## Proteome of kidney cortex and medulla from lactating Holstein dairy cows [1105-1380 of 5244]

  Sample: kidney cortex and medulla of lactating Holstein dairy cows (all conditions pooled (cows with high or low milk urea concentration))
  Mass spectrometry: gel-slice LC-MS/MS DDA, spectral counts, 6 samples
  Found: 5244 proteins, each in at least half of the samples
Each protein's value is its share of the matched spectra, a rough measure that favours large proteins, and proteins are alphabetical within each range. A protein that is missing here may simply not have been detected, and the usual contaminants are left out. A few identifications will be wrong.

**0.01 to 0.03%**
  4221.1, MHC class I antigen [O77973]
  A0AAA9S9T4, Inositol 1,4,5-trisphosphate receptor
  A1BG, Alpha-1B-glycoprotein [Q2KJF1]
  ABCC6, ATP-binding cassette sub-family C member 6 [G5E626]
  ABCE1, ATP-binding cassette sub-family E member 1 [A4IFE6]
  ABHD16A, Phosphatidylserine lipase ABHD16A [Q1JPD2]
  ACSL4, long-chain-fatty-acid--CoA ligase [F1MBW3]
  AGK, Acylglycerol kinase, mitochondrial [A6QR07]
  AMACR, Solute carrier family 45 member 2 [F1MCN8]
  ANKS4B, Ankyrin repeat and sterile alpha motif domain containing 4B [Q1JQD8]
  ANP32A, Acidic leucine-rich nuclear phosphoprotein 32 family member A [P51122]
  APEX1, DNA repair nuclease/redox regulator APEX1 [P23196]
  APOE, Apolipoprotein E [Q03247]
  APPL1, DCC-interacting protein 13-alpha [A5PKI0]
  APRT, Adenine phosphoribosyltransferase [Q56JW4]
  ARL6IP5, PRA1 family protein 3 [Q5E9M1]
  ARL8B, ADP-ribosylation factor-like protein 8B [Q2KI07]
  ARMC10, Armadillo repeat containing 10 [A0ABI0NM64]
  ARPC4, Actin-related protein 2/3 complex subunit 4 [Q148J6]
  ATL3, Atlastin GTPase 3 [A0AAA9TZB6]
  ATP13A1, Endoplasmic reticulum transmembrane helix translocase [F1MYA8]
  ATP5MF, ATP synthase F(0) complex subunit f, mitochondrial [Q28851]
  ATP5MG, ATP synthase F(0) complex subunit g, mitochondrial [Q28852]
  ATP6V0A1, V-type proton ATPase 116 kDa subunit a 1 [Q29466]
  ATP6V1C1, V-type proton ATPase subunit C 1 [P21282]
  ATP6V1H, V-type proton ATPase subunit H [O46563]
  C9, Complement component C9 [Q3MHN2]
  CAB39, Calcium-binding protein 39 [Q29RI6]
  CALM, Calmodulin [P62157]
  CARHSP1, Calcium regulated heat stable protein 1 [A0AAA9TBX6]
  CARNS1, Carnosine synthase 1 [A0AAA9TNE9]
  CAVIN2, SDPR protein [Q17QZ6]
  CD2AP, CD2 associated protein [A0A3Q1ME19]
  CDC42BPB, Serine/threonine-protein kinase MRCK beta [E1BP72]
  CDH6, Cadherin-6 [Q3SWX5]
  CES2, Carboxylic ester hydrolase [A0AAA9SR03]
  CKAP4, Cytoskeleton associated protein 4 [F1ME65]
  CKMT1, Creatine kinase U-type, mitochondrial [Q9TTK8]
  CLIC1, Chloride intracellular channel protein 1 [Q5E9B7]
  CLIC5, Chloride intracellular channel protein 5 [P35526]
  CLIP1, CAP-Gly domain containing linker protein 1 [A0A3Q1MMB2]
  CMAS, N-acylneuraminate cytidylyltransferase [Q3SZM5]
  CMBL, Carboxymethylenebutenolidase homolog [A0AAA9S4I6]
  COMMD9, COMM domain-containing protein 9 [Q2TBN5]
  COPS3, COP9 signalosome complex subunit 3 [A6H7B5]
  COQ9, Ubiquinone biosynthesis protein COQ9, mitochondrial [Q2NL34]
  CORO1C, Coronin [A0AAA9SY31]
  CPOX, Oxygen-dependent coproporphyrinogen-III oxidase, mitochondrial [E1BKY9]
  CSAD, Cysteine sulfinic acid decarboxylase [A0AAA9T8U5]
  CTSL, Procathepsin L [P25975]
  CTSS, Cathepsin S [P25326]
  CUL4B, Cullin-4B [A0AAA9T9F6]
  DDOST, Dolichyl-diphosphooligosaccharide--protein glycosyltransferase 48 kDa subunit [A6QPY0]
  DDX6, Probable ATP-dependent RNA helicase DDX6 [E1BDM8]
  DHRS12, Dehydrogenase/reductase SDR family member 12 [A6QP05]
  DHX15, ATP-dependent RNA helicase DHX15 [A5D7D9]
  DOCK5, Dedicator of cytokinesis 5 [F1MJ73]
  DOCK8, Dedicator of cytokinesis 8 [E1BNA6]
  DYNC1I2, Cytoplasmic dynein 1 intermediate chain 2 [Q0III3]
  ECPAS, Proteasome adapter and scaffold protein ECM29 [A0A3Q1MHX1]
  EFL1, Elongation factor-like GTPase 1 [A0AAA9TE99]
  EIF2S1, Eukaryotic translation initiation factor 2 subunit 1 [P68102]
  EIF2S3, Eukaryotic translation initiation factor 2 subunit 3 [Q2KHU8]
  EIF3J, Eukaryotic translation initiation factor 3 subunit J [Q0VCU8]
  EIF4A3, Eukaryotic initiation factor 4A-III [Q2NL22]
  EIF4G2, Eukaryotic translation initiation factor 4 gamma 2 [Q95L46]
  ELP1, Elongator complex protein 1 [E1BBQ3]
  ENPP1, Ectonucleotide pyrophosphatase/phosphodiesterase family member 1 [F1MNS5]
  ENPP6, Glycerophosphocholine choline phosphodiesterase ENPP6 [F1N5C8]
  ERP44, Endoplasmic reticulum resident protein 44 [Q3T0L2]
  EXOC4, Exocyst complex component Sec8 [A6QLD1]
  FKBP15, peptidylprolyl isomerase [A0AAA9TG77]
  FLII, FLII actin remodeling protein [A0AAA9TV36]
  FLOT2, Flotillin-2 [A6QLR4]
  FN3K, protein-ribulosamine 3-kinase [A0AAA9TNS6]
  FYCO1, FYVE and coiled-coil domain autophagy adaptor 1 [A0AAA9SH98]
  GALE, UDP-glucose 4-epimerase [Q3T105]
  GARS1, Glycine--tRNA ligase [A5D7A2]
  GET3, ATPase GET3 [A5PJI5]
  GFPT1, Glutamine--fructose-6-phosphate aminotransferase [isomerizing] 1 [A0AAA9STY1]
  GFUS, GDP-L-fucose synthase [A0A3Q1M2A1]
  GHITM, Growth hormone inducible transmembrane protein [Q3SZK3]
  GLRX3, Glutaredoxin-3 [Q58DA7]
  GMPR2, GMP reductase 2 [Q32L93]
  GOLGA3, Golgin A3 [A0AAA9SFD3]
  GPHN, Gephyrin [A0A3Q1N4F3]
  GPS1, COP9 signalosome complex subunit 1 [A0AAA9S1F3]
  GRPEL1, GrpE protein homolog 1, mitochondrial [Q3SZC1]
  GSPT1, GSPT1 protein [A7YWL9]
  GSR, Glutathione reductase [E1BKZ1]
  GSTA2, Glutathione S-transferase A2 [O18879]
  GUK1, Guanylate kinase [P46195]
  GUSB, Beta-glucuronidase [A3KMY8]
  H1-10, H1.10 linker histone [F1MMU4]
  H2AFX, Histone H2A [Q17QG8]
  HARS1, Histidine--tRNA ligase, cytoplasmic [Q2KI84]
  HDAC6, Protein deacetylase HDAC6 [A0A3Q1MFK1]
  HDHD2, Haloacid dehalogenase-like hydrolase domain-containing protein 2 [Q3ZCH9]
  HEXA, Beta-hexosaminidase subunit alpha [Q0V8R6]
  HGS, Hepatocyte growth factor-regulated tyrosine kinase substrate [Q0V8S0]
  HINT2, Adenosine 5'-monophosphoramidase HINT2 [Q8SQ21]
  HIP1R, Huntingtin-interacting protein 1-related protein [A0AAA9TRR7]
  HMGCL, Hydroxymethylglutaryl-CoA lyase, mitochondrial [Q29448]
  HMOX2, heme oxygenase (biliverdin-producing) [F1MTY9]
  HNRNPUL2, Heterogeneous nuclear ribonucleoprotein U-like protein 2 [E1BNQ9]
  HTT, Huntingtin [E1B8E7]
  HYI, Putative hydroxypyruvate isomerase [E1BAZ4]
  IDE, Insulin-degrading enzyme [Q24K02]
  IDH3A, Isocitrate dehydrogenase [NAD] subunit alpha, mitochondrial [P41563]
  IDH3B, Isocitrate dehydrogenase [NAD] subunit beta, mitochondrial [O77784]
  ILF2, Interleukin enhancer-binding factor 2 [Q2T9Y9]
  ILVBL, 2-hydroxyacyl-CoA lyase 2 [A6QQT9]
  ISOC2, Isochorismatase domain-containing protein 2 [Q32KX0]
  IST1, IST1 homolog [Q3ZBV1]
  ITIH1, Inter-alpha-trypsin inhibitor heavy chain H1 [Q0VCM5]
  ITIH4, Inter-alpha-trypsin inhibitor heavy chain H4 [Q3T052]
  JUP, Junction plakoglobin [Q8SPJ1]
  KLC4, Kinesin light chain 4 [Q2HJJ0]
  LANCL1, Glutathione S-transferase LANCL1 [F1MVX2]
  LANCL2, LanC-like protein 2 [A0AAF6DMH4]
  LLGL2, LLGL scribble cell polarity complex component 2 [A0AAA9SWS7]
  LOC788425, NADP-dependent oxidoreductase domain-containing protein [A0A3Q1MMT0]
  LRG1, Leucine rich alpha-2-glycoprotein 1 [A0AAA9TBW3]
  LRRC47, Leucine rich repeat containing 47 [A0AAA9TA93]
  LUM, Lumican [Q05443]
  LYPLA1, Acyl-protein thioesterase 1 [Q3MHR0]
  LZTFL1, Leucine zipper transcription factor-like protein 1 [Q3ZBL4]
  MCU, Calcium uniporter protein [A0AAA9SGL4]
  MGC152010, UDP-glucuronosyltransferase [Q0II94]
  MGC160092, MGC160092 protein [A5PJL7]
  MGST3, Glutathione S-transferase 3, mitochondrial [Q3T100]
  MIF, Macrophage migration inhibitory factor [P80177]
  MIOX, Inositol oxygenase [A7MBE4]
  MOV10, Putative helicase MOV-10 [Q0V8H6]
  MTDH, Metadherin [A0A3Q1MQI0]
  NAALAD2, N-acetylated-alpha-linked acidic dipeptidase 2 [A0AAA9TAD7]
  NACA, Nascent polypeptide-associated complex subunit alpha [Q5E9A1]
  NADK2, NAD kinase 2, mitochondrial [A0A3Q1LR42]
  NAT1, Arylamine N-acetyltransferase 1 [Q1JPA6]
  NDUFA7, NADH dehydrogenase [ubiquinone] 1 alpha subcomplex subunit 7 [Q05752]
  NDUFAF7, Protein arginine methyltransferase NDUFAF7, mitochondrial [Q2KHV5]
  NDUFB5, NADH dehydrogenase [ubiquinone] 1 beta subcomplex subunit 5, mitochondrial [Q02380]
  NDUFB6, NADH dehydrogenase [ubiquinone] 1 beta subcomplex subunit 6 [Q02367]
  NDUFB8, NADH dehydrogenase [ubiquinone] 1 beta subcomplex subunit 8, mitochondrial [Q02372]
  NDUFB9, NADH dehydrogenase [ubiquinone] 1 beta subcomplex subunit 9 [Q02369]
  NDUFS4, NADH dehydrogenase [ubiquinone] iron-sulfur protein 4, mitochondrial [Q02375]
  NDUFS7, NADH dehydrogenase [ubiquinone] iron-sulfur protein 7, mitochondrial [P42026]
  NFS1, Cysteine desulfurase [A5PKG4]
  NHERF2, Na(+)/H(+) exchange regulatory cofactor NHE-RF [G3N1L5]
  NHLRC2, NHL repeat-containing protein 2 [A4IF69]
  NIPSNAP1, Nipsnap homolog 1 [A0A3Q1N363]
  NUP93, Nuclear pore complex protein Nup93 [A5PJZ5]
  Ociad1, OCIA domain-containing protein 1 [Q5E948]
  OSBPL9, Oxysterol-binding protein [Q0P5N3]
  OXSR1, Serine/threonine-protein kinase OSR1 [F1MYV9]
  PAFAH1B1, Platelet-activating factor acetylhydrolase IB subunit beta [P43033]
  PCBD1, Pterin-4-alpha-carbinolamine dehydratase [Q3ZBD3]
  PCMT1, Protein-L-isoaspartate(D-aspartate) O-methyltransferase [P15246]
  PDK2, Protein-serine/threonine kinase [Q29RH8]
  PDLIM2, PDZ and LIM domain protein 2 [Q3T0C8]
  PDLIM5, PDZ and LIM domain 5 [G3MY19]
  PFKP, ATP-dependent 6-phosphofructokinase [E1BCW3]
  PGAM5, Serine/threonine-protein phosphatase PGAM5, mitochondrial [E1BIE7]
  PGLS, 6-phosphogluconolactonase [Q2TBQ8]
  PGM5, PGM5 protein [A6QNJ7]
  PGRMC1, Membrane-associated progesterone receptor component 1 [Q17QC0]
  PGRMC2, Membrane-associated progesterone receptor component 1 [F6QJJ8]
  PHYHIPL, Phytanoyl-CoA hydroxylase interacting protein-like [Q32L96]
  PI4KA, Phosphatidylinositol 4-kinase alpha [O02811]
  PITPNA, Phosphatidylinositol transfer protein alpha isoform [Q2HJ54]
  PLAA, Phospholipase A-2-activating protein [A7Z055]
  PLPBP, Pyridoxal phosphate homeostasis protein [Q3T0G5]
  PNPLA6, Patatin like phospholipase domain containing 6 [F1MJZ8]
  PODXL, Podocalyxin [F1MLI8]
  PPCS, Phosphopantothenate--cysteine ligase [A0A3S5ZP75]
  PPM1A, Protein phosphatase 1A [O62829]
  PPP1CA, Serine/threonine-protein phosphatase PP1-alpha catalytic subunit [Q3T0E7]
  PPP5C, Serine/threonine-protein phosphatase [F1N719]
  PPP6R3, Protein phosphatase 6 regulatory subunit 3 [A0A3Q1MMR9]
  PRKAR1A, cAMP-dependent protein kinase type I-alpha regulatory subunit [P00514]
  PRMT1, type I protein arginine methyltransferase [A0ABZ3NNC5]
  PRPS1, Ribose-phosphate pyrophosphokinase 1 [Q2HJ58]
  PRPSAP1, Phosphoribosyl pyrophosphate synthase-associated protein 1 [Q08DW2]
  PSMA2, Proteasome subunit alpha type-2 [Q3T0Y5]
  PSMB2, Proteasome subunit beta type-2 [Q5E9K0]
  PSMD7, 26S proteasome non-ATPase regulatory subunit 7 [Q3ZBD0]
  PTPA, Serine/threonine-protein phosphatase 2A activator [Q2KJ44]
  PTPN11, Tyrosine-protein phosphatase non-receptor type [A0AAA9ST00]
  PURA, Purine rich element binding protein A [A0ABI0P7B4]
  PYCR3, Pyrroline-5-carboxylate reductase 3 [Q58D08]
  Q6B411, Lysozyme C, milk isozyme
  QNG1, Queuosine 5'-phosphate N-glycosylase/hydrolase [Q1JP73]
  RAB11FIP3, Rab11 family-interacting protein 3 [A0A3Q1LHY8]
  RAB21, Ras-related protein Rab-21 [Q17R06]
  RAB3GAP2, RAB3 GTPase activating non-catalytic protein subunit 2 [A0AAA9T768]
  RAB5B, RAB5B, member RAS onco family [F1MNI4]
  RAB8A, Ras-related protein Rab-8A [A4FV54]
  RBM47, RNA-binding protein 47 [A0A3Q1LLQ5]
  RBP5, Retinol-binding protein 5 [P82708]
  RNASE6, Ribonuclease K6 [P08904]
  RNASET2, RNASET2 protein [Q0III8]
  RPA1, Replication protein A subunit [Q0VCV0]
  RPL10, Large ribosomal subunit protein uL16 [Q9XSI3]
  RPL13A, Large ribosomal subunit protein uL13 [Q3SZ90]
  RPL14, Large ribosomal subunit protein eL14 [Q3T0U2]
  RPL19, Large ribosomal subunit protein eL19 [Q3T0W9]
  RPL24, Large ribosomal subunit protein eL24 [Q862I1]
  RPL27, Large ribosomal subunit protein eL27 [P61356]
  RPL9, Large ribosomal subunit protein uL6 [Q3SYR7]
  RPS15A, Small ribosomal subunit protein uS8 [Q76I82]
  RPS25, Small ribosomal subunit protein eS25 [Q56JX5]
  RPS5, Small ribosomal subunit protein uS7 [Q5E988]
  RTN3, Reticulon-3 [Q08D83]
  RUVBL1, RuvB-like helicase [A0AAA9S0V6]
  SAR1A, Small COPII coat GTPase SAR1A [Q3T0D7]
  SARS2, Serine--tRNA ligase, mitochondrial [Q9N0F3]
  SART3, Spliceosome associated factor 3, U4/U6 recycling protein [A0ABI0NTJ2]
  SCCPDH, Saccharopine dehydrogenase-like oxidoreductase [Q3T067]
  SEC23IP, SEC23-interacting protein [A0AAA9TNE8]
  SEC61A1, Protein transport protein Sec61 subunit alpha isoform 1 [Q5EA68]
  SEPTIN11, Septin-11 [A2VE99]
  SET, SET nuclear proto-onco [A0AAA9S916]
  SF3B3, Splicing factor 3B subunit 3 [A0JN52]
  SLC12A1, Solute carrier family 12 member 1 [A0AAA9TLI8]
  SLC12A3, Solute carrier family 12 member 3 [F1MD59]
  SLC23A1, Solute carrier family 23 member 1 [A0AAA9TVF2]
  SLC25A12, Solute carrier family 25 member 12 [A0AAA9SCC8]
  SLC25A21, Mitochondrial 2-oxodicarboxylate carrier [A0JN87]
  SLC25A24, Mitochondrial adenyl nucleotide antiporter SLC25A24 [A5PJZ1]
  SLC37A4, Solute carrier family 37 member 4 [A0A3Q1LIP1]
  SLC5A2, Sodium/glucose cotransporter 2 [Q6XUI1]
  SNX12, Sorting nexin 12 [A0AAA9TKA1]
  SNX27, Sorting nexin-27 [A5PKA5]
  SPR, Sepiapterin reductase [Q17QK8]
  SQOR, Sulfide:quinone oxidoreductase, mitochondrial [F1MKF8]
  SRSF1, Serine/arginine-rich splicing factor 1 [Q0VCY7]
  STAT3, Signal transducer and activator of transcription 3 [P61635]
  STOM, Stomatin [A0AAA9RSI1]
  STRA6, Receptor for retinol uptake STRA6 [Q0V8E7]
  STRAP, Serine-threonine kinase receptor-associated protein [Q5E959]
  STT3A, Dolichyl-diphosphooligosaccharide--protein glycosyltransferase subunit STT3A [Q2KJI2]
  SUOX, Sulfite oxidase, mitochondrial [Q3MHX0]
  SURF4, Surfeit locus protein 4 [A7YY49]
  SYNE2, Nesprin-2 [F1MF78]
  SYPL1, Synaptophysin like 1 [A0A3S5ZPC1]
  TFAM, Transcription factor A, mitochondrial [Q0II87]
  TFG, Trafficking from ER to golgi regulator [A0A3Q1LKM6]
  TIMM21, Mitochondrial import inner membrane translocase subunit Tim21 [Q3SZV6]
  TIMM50, Mitochondrial import inner membrane translocase subunit TIM50 [Q3SZB3]
  TMED7, Transmembrane p24 trafficking protein 7 [A0AAA9T3B1]
  TMED9, Transmembrane emp24 domain-containing protein 9 [Q3T133]
  TMOD3, Tropomodulin 3 [A0AAA9RRS3]
  TNPO1, Transportin-1 [Q3SYU7]
  TOM1, Target of myb1 membrane trafficking protein [A0A3Q1MAL1]
  TPC3, Two pore channel 3 [C4IXV8]
  TPM3, Tropomyosin alpha-3 chain [Q5KR47]
  TRIM28, Transcription intermediary factor 1-beta [E1BJG5]
  TRNT1, CCA tRNA nucleotidyltransferase 1, mitochondrial [A0A3Q1MPE4]
  TUBA1C, Tubulin alpha-1C chain [Q3ZCJ7]
  TXNDC5, Thioredoxin domain-containing protein 5 [A0A3Q1LUG9]
  TXNL1, Thioredoxin-like protein 1 [A0AAA9SQ31]
  UBA6, Ubiquitin-like modifier-activating enzyme 6 [A4FV03]
  UBE2N, Ubiquitin-conjugating enzyme E2 N [Q0P5K3]
  UBE2V2, Ubiquitin-conjugating enzyme E2 variant 2 [Q3SZ43]
  UBQLN1, Retina ubiquilin [Q95M59]
  UFL1, E3 UFM1-protein ligase 1 [A1A4I9]
  UQCR10, Cytochrome b-c1 complex subunit 9 [P00130]
  UQCRB, Cytochrome b-c1 complex subunit 7 [P00129]
  UQCRQ, Cytochrome b-c1 complex subunit 8 [P13271]
  URAD, 2-oxo-4-hydroxy-4-carboxy-5-ureidoimidazoline decarboxylase [A5PJD0]
  UROD, Uroporphyrinogen decarboxylase [A0AAA9RWR1]
  USP14, Ubiquitin carboxyl-terminal hydrolase 14 [Q0IIF7]
  USP7, Ubiquitin carboxyl-terminal hydrolase 7 [A0AAA9RSD8]
  VAMP8, Vesicle-associated membrane protein 8 [Q3T0Y8]
  VPS29, Vacuolar protein sorting-associated protein 29 [Q3T0M0]
  WASHC2A, WASH complex subunit 2A [F1MTG3]